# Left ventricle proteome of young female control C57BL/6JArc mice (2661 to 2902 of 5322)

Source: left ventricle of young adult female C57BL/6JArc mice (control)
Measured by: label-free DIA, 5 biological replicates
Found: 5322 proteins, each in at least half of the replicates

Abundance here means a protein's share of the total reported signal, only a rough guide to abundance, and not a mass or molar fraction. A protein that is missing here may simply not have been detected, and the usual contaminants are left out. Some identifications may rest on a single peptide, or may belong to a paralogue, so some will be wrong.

gene	protein	amount (ppm)	found_in
Agpat2	1-acyl-sn-glycerol-3-phosphate acyltransferase beta	15	5/5
Trak1	Trafficking kinesin-binding protein 1	15	5/5
Trappc2	Trafficking protein particle complex subunit 2	15	5/5
Psmf1	Proteasome inhibitor PI31 subunit	15	5/5
Dnm1	Dynamin-1	15	5/5
Sra1	Steroid receptor RNA activator 1	15	5/5
Fam234a	Protein FAM234A	15	5/5
Rab9a	Ras-related protein Rab-9A	15	5/5
Akt1s1	Proline-rich AKT1 substrate 1	15	5/5
Arpp19	cAMP-regulated phosphoprotein 19	15	5/5
Rock2	Rho-associated protein kinase 2	15	5/5
Rftn1	Raftlin	15	5/5
Snap23	Synaptosomal-associated protein 23	15	5/5
Pdlim3	PDZ and LIM domain protein 3	15	5/5
Saraf	Store-operated calcium entry-associated regulatory factor	15	5/5
Serpina3n	Serine protease inhibitor A3N	15	5/5
Dnajc3	DnaJ homolog subfamily C member 3	15	5/5
Kank3	KN motif and ankyrin repeat domain-containing protein 3	15	5/5
Gphn	Gephyrin	15	5/5
Rbm8a	RNA-binding protein 8A	15	5/5
Usp4	Ubiquitin carboxyl-terminal hydrolase 4	15	5/5
Thnsl1	Threonine synthase-like 1	15	5/5
Eef1akmt1	EEF1A lysine methyltransferase 1	15	5/5
Ap1g1	AP-1 complex subunit gamma-1	15	5/5
Oga	Protein O-GlcNAcase	15	5/5
Myof	Myoferlin	15	5/5
Cpa3	Mast cell carboxypeptidase A	15	5/5
Cog6	Conserved oligomeric Golgi complex subunit 6	15	5/5
Lamtor3	Ragulator complex protein LAMTOR3	15	5/5
Rbp1	Retinol-binding protein 1	15	5/5
Mpp1	55 kDa erythrocyte membrane protein	15	5/5
G0s2	G0/G1 switch protein 2	15	5/5
Specc1l	Cytospin-A	15	5/5
Api5	Apoptosis inhibitor 5	15	5/5
Otud4	OTU domain-containing protein 4	15	5/5
Prrc2b	Protein PRRC2B	15	5/5
Gmfb	Glia maturation factor beta	15	5/5
Nudcd3	NudC domain-containing protein 3	15	5/5
Nucks1	Nuclear ubiquitous casein and cyclin-dependent kinase substrate 1	15	5/5
Tmem242	Transmembrane protein 242	15	5/5
Mindy1	Ubiquitin carboxyl-terminal hydrolase MINDY-1	15	5/5
Sh3bp5	SH3 domain-binding protein 5	15	5/5
Ankh	Mineralization regulator ANKH	15	5/5
Pithd1	PITH domain-containing protein 1	15	5/5
Mtpap	Poly(A) RNA polymerase, mitochondrial	15	5/5
Atl2	Atlastin-2	15	5/5
Faf2	FAS-associated factor 2	15	5/5
Grb14	Growth factor receptor-bound protein 14	15	5/5
Chmp2b	Charged multivesicular body protein 2b	15	5/5
Arl3	ADP-ribosylation factor-like protein 3	15	5/5
Marchf5	E3 ubiquitin-protein ligase MARCHF5	14	5/5
Erh	Enhancer of rudimentary homolog	14	5/5
Psmb10	Proteasome subunit beta type-10	14	5/5
Sf3a1	Splicing factor 3A subunit 1	14	5/5
Map2k3	Dual specificity mitogen-activated protein kinase kinase 3	14	5/5
Insr	Insulin receptor	14	5/5
Ube2g1	Ubiquitin-conjugating enzyme E2 G1	14	5/5
Tcea1	Transcription elongation factor A protein 1	14	5/5
Tial1	Nucleolysin TIAR	14	5/5
Fnta	Protein farnesyltransferase/geranylgeranyltransferase type-1 subunit alpha	14	5/5
Pdcd6	Programmed cell death protein 6	14	5/5
Cds2	Phosphatidate cytidylyltransferase 2	14	5/5
Chchd4	Mitochondrial intermembrane space import and assembly protein 40	14	5/5
Mrps2	Small ribosomal subunit protein uS2m	14	5/5
Cars1	Cysteine--tRNA ligase, cytoplasmic	14	5/5
Retreg1	Reticulophagy regulator 1	14	5/5
Myl4	Myosin light chain 4	14	5/5
Pctp	Phosphatidylcholine transfer protein	14	5/5
Rilp	Rab-interacting lysosomal protein	14	5/5
Cxadr	Coxsackievirus and adenovirus receptor homolog	14	5/5
Pea15	Astrocytic phosphoprotein PEA-15	14	5/5
Tbcc	Tubulin-specific chaperone C	14	5/5
Tmem135	Transmembrane protein 135	14	5/5
Cstb	Cystatin-B	14	5/5
Tmco1	Calcium load-activated calcium channel	14	5/5
Rprd1b	Regulation of nuclear pre-mRNA domain-containing protein 1B	14	5/5
Ace	Angiotensin-converting enzyme	14	5/5
Trnt1	CCA tRNA nucleotidyltransferase 1, mitochondrial	14	5/5
Dffa	DNA fragmentation factor subunit alpha	14	5/5
Crbn	Protein cereblon	14	5/5
Myo1d	Unconventional myosin-Id	14	5/5
Tnfaip8	Tumor necrosis factor alpha-induced protein 8	14	5/5
Akt2	RAC-beta serine/threonine-protein kinase	14	5/5
Trappc6b	Trafficking protein particle complex subunit 6B	14	5/5
Chil3	Chitinase-like protein 3	14	4/5
Tm9sf4	Transmembrane 9 superfamily member 4	14	5/5
Celf2	CUGBP Elav-like family member 2	14	5/5
Srp9	Signal recognition particle 9 kDa protein	14	5/5
Fbxo6	F-box only protein 6	14	5/5
Arhgap1	Rho GTPase-activating protein 1	14	5/5
Nckap1	Nck-associated protein 1	14	5/5
F11r	Junctional adhesion molecule A	14	5/5
Tspan31	Tetraspanin-31	14	5/5
Fmo5	Flavin-containing monooxygenase 5	14	5/5
Thrap3	Thyroid hormone receptor-associated protein 3	14	5/5
Dennd4c	DENN domain-containing protein 4C	14	5/5
Uqcc4	Ubiquinol-cytochrome c reductase complex assembly factor 4	14	5/5
Mcu	Calcium uniporter protein, mitochondrial	14	5/5
Nrdc	Nardilysin	14	5/5
Luc7l2	Putative RNA-binding protein Luc7-like 2	14	5/5
Tmem167a	Protein kish-A	14	5/5
Strn	Striatin	14	5/5
Snx5	Sorting nexin-5	14	5/5
Bzw1	eIF5-mimic protein 2	14	5/5
Pdgfrb	Platelet-derived growth factor receptor beta	14	5/5
Rhob	Rho-related GTP-binding protein RhoB	14	5/5
Fxr2	RNA-binding protein FXR2	14	5/5
Sephs1	Selenide, water dikinase 1	14	5/5
Ilvbl	2-hydroxyacyl-CoA lyase 2	14	5/5
Cdc42ep1	Cdc42 effector protein 1	14	5/5
Epm2a	Laforin	14	5/5
Ssrp1	FACT complex subunit SSRP1	14	5/5
Tatdn3	Putative deoxyribonuclease TATDN3	14	5/5
Snx12	Sorting nexin-12	14	5/5
Ddx17	Probable ATP-dependent RNA helicase DDX17	14	5/5
Cfd	Complement factor D	14	5/5
Pdxdc1	Pyridoxal-dependent decarboxylase domain-containing protein 1	14	5/5
Wwp1	NEDD4-like E3 ubiquitin-protein ligase WWP1	14	5/5
Myh10	Myosin-10	14	5/5
Mapk9	Mitogen-activated protein kinase 9	14	5/5
Mrps33	Small ribosomal subunit protein mS33	14	5/5
Mcrip2	MAPK regulated corepressor interacting protein 2	14	5/5
Slc4a3	Anion exchange protein 3	14	5/5
Mtus1	Microtubule-associated tumor suppressor 1 homolog	14	5/5
Cpne1	Copine-1	13	5/5
Ssr3	Translocon-associated protein subunit gamma	13	5/5
Filip1	Filamin-A-interacting protein 1	13	5/5
Tmem168	Transmembrane protein 168	13	5/5
Clns1a	Methylosome subunit pICln	13	5/5
Ubr3	E3 ubiquitin-protein ligase UBR3	13	5/5
Kifbp	KIF-binding protein	13	5/5
Epn1	Epsin-1	13	5/5
Ltbp4	Latent-transforming growth factor beta-binding protein 4	13	5/5
Apoc3	Apolipoprotein C-III	13	5/5
Pars2	Probable proline--tRNA ligase, mitochondrial	13	5/5
Sik3	Serine/threonine-protein kinase SIK3	13	5/5
Gcn1	Stalled ribosome sensor GCN1	13	5/5
Manf	Mesencephalic astrocyte-derived neurotrophic factor	13	5/5
Tsc22d4	TSC22 domain family protein 4	13	5/5
Pigs	GPI-anchor transamidase component PIGS	13	5/5
Cyp2u1	Cytochrome P450 2U1	13	5/5
Ppp3cb	Serine/threonine-protein phosphatase 2B catalytic subunit beta isoform	13	5/5
Ifi211	Interferon-activable protein 211	13	5/5
Pklr	Pyruvate kinase PKLR	13	5/5
Agfg1	Arf-GAP domain and FG repeat-containing protein 1	13	5/5
Gucy1b1	Guanylate cyclase soluble subunit beta-1	13	5/5
Nfib	Nuclear factor 1 B-type	13	5/5
Dcaf8	DDB1- and CUL4-associated factor 8	13	5/5
Exoc8	Exocyst complex component 8	13	5/5
Rcn1	Reticulocalbin-1	13	5/5
Wasf2	Actin-binding protein WASF2	13	5/5
Mettl26	Methyltransferase-like 26	13	5/5
Lgals9	Galectin-9	13	5/5
Ppm1f	Protein phosphatase 1F	13	5/5
Aifm2	Ferroptosis suppressor protein 1	13	5/5
Ppp2cb	Serine/threonine-protein phosphatase 2A catalytic subunit beta isoform	13	5/5
Rpl39	Large ribosomal subunit protein eL39	13	5/5
Slc28a2	Sodium/nucleoside cotransporter 2	13	5/5
Pdlim7	PDZ and LIM domain protein 7	13	5/5
Slc25a10	Mitochondrial dicarboxylate carrier	13	5/5
Mocs3	Adenylyltransferase and sulfurtransferase MOCS3	13	5/5
Ndufaf6	NADH dehydrogenase (ubiquinone) complex I, assembly factor 6	13	5/5
Srp54	Signal recognition particle subunit SRP54	13	5/5
Iglc2	Ig lambda-2 chain C region	13	5/5
Itsn1	Intersectin-1	13	5/5
Gnl1	Guanine nucleotide-binding protein-like 1	13	5/5
Naa50	N-alpha-acetyltransferase 50	13	5/5
Ubac1	Ubiquitin-associated domain-containing protein 1	13	5/5
Gmpr2	GMP reductase 2	13	5/5
Srsf10	Serine/arginine-rich splicing factor 10	13	5/5
Col18a1	Collagen alpha-1(XVIII) chain	13	5/5
Prkacb	cAMP-dependent protein kinase catalytic subunit beta	13	5/5
Syne3	Nesprin-3	13	5/5
Map4k4	Mitogen-activated protein kinase kinase kinase kinase 4	13	5/5
Rap1gds1	Rap1 GTPase-GDP dissociation stimulator 1	13	5/5
Nisch	Nischarin	13	5/5
Mief1	Mitochondrial dynamics protein MID51	13	5/5
Chmp3	Charged multivesicular body protein 3	13	5/5
Hspa2	Heat shock-related 70 kDa protein 2	13	5/5
Mrpl30	Large ribosomal subunit protein uL30m	13	5/5
Q0VG49	Uncharacterized protein C15orf61 homolog	13	5/5
Hook3	Protein Hook homolog 3	13	5/5
Lztfl1	Leucine zipper transcription factor-like protein 1	13	5/5
Ckap5	Cytoskeleton-associated protein 5	13	5/5
Sbk2	Serine/threonine-protein kinase SBK2	13	5/5
Ica1	Islet cell autoantigen 1	13	4/5
Ccdc25	Coiled-coil domain-containing protein 25	13	5/5
Smap2	Stromal membrane-associated protein 2	13	5/5
Sf1	Splicing factor 1	13	5/5
Penk	Proenkephalin-A	13	4/5
Stat1	Signal transducer and activator of transcription 1	13	5/5
Serping1	Plasma protease C1 inhibitor	13	5/5
Dcaf11	DDB1- and CUL4-associated factor 11	13	5/5
Prkab1	5'-AMP-activated protein kinase subunit beta-1	13	5/5
Cyct	Cytochrome c, testis-specific	13	5/5
Ufl1	E3 UFM1-protein ligase 1	13	5/5
Rbm20	RNA-binding protein 20	13	5/5
Pitpnb	Phosphatidylinositol transfer protein beta isoform	13	5/5
Rfk	Riboflavin kinase	13	5/5
Tamm41	Phosphatidate cytidylyltransferase, mitochondrial	13	5/5
Pbxip1	Pre-B-cell leukemia transcription factor-interacting protein 1	13	5/5
Rab4b	Ras-related protein Rab-4B	13	5/5
Tfb1m	Dimethyladenosine transferase 1, mitochondrial	13	5/5
Obsl1	Obscurin-like protein 1	13	5/5
Srm	Spermidine synthase	13	5/5
Asl	Argininosuccinate lyase	13	5/5
Ninl	Ninein-like protein	13	4/5
Chmp1a	Charged multivesicular body protein 1a	13	5/5
Mrpl57	Large ribosomal subunit protein mL63	13	5/5
Sh3gl1	Endophilin-A2	13	5/5
Cox19	Cytochrome c oxidase assembly protein COX19	13	5/5
Gtf2i	General transcription factor II-I	13	5/5
Iigp1	Interferon-inducible GTPase 1	13	5/5
Prph	Peripherin	13	5/5
Podxl	Podocalyxin	13	5/5
Fem1aa	Protein fem-1 homolog A-A	13	4/5
C4b	Complement C4-B	13	5/5
Stard7	StAR-related lipid transfer protein 7, mitochondrial	13	5/5
Nop58	Nucleolar protein 58	13	5/5
Pnpo	Pyridoxine-5'-phosphate oxidase	13	5/5
FAM120A	Constitutive coactivator of PPAR-gamma-like protein 1	12	5/5
Cpeb3	Cytoplasmic polyadenylation element-binding protein 3	12	5/5
Ddx21	Nucleolar RNA helicase 2	12	5/5
Cd163	Scavenger receptor cysteine-rich type 1 protein M130	12	5/5
Dusp28	Dual specificity phosphatase 28	12	5/5
Akt1	RAC-alpha serine/threonine-protein kinase	12	5/5
Selenot	Thioredoxin reductase-like selenoprotein T	12	5/5
Ddi2	Protein DDI1 homolog 2	12	5/5
Stxbp3	Syntaxin-binding protein 3	12	5/5
Slc12a4	Solute carrier family 12 member 4	12	5/5
Ptrhd1	Putative peptidyl-tRNA hydrolase PTRHD1	12	5/5
Atp8a1	Phospholipid-transporting ATPase IA	12	5/5
Art1	GPI-linked NAD(P)(+)--arginine ADP-ribosyltransferase 1	12	5/5
Emc10	ER membrane protein complex subunit 10	12	5/5
Adam10	Disintegrin and metalloproteinase domain-containing protein 10	12	5/5
Pxn	Paxillin	12	5/5
Naa25	N-alpha-acetyltransferase 25, NatB auxiliary subunit	12	5/5
Txndc5	Thioredoxin domain-containing protein 5	12	5/5
P01680	Ig kappa chain V-IV region S107B	12	5/5
Ptpmt1	Phosphatidylglycerophosphatase and protein-tyrosine phosphatase 1	12	5/5
Lsm6	U6 snRNA-associated Sm-like protein LSm6	12	5/5
Snapin	SNARE-associated protein Snapin	12	5/5